**GPHN – MoaB/Mog domain-containing protein in Felis catus**

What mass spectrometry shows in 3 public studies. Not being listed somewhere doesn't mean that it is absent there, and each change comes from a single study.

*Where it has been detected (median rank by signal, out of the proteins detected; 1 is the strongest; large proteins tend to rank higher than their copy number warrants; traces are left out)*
brain | #580 of 1300 (1 study)
renal medulla | #860 of 2400 (1 study)
renal cortex | #990 of 2600 (1 study)
skeletal muscle | #1300 of 2100 (1 study)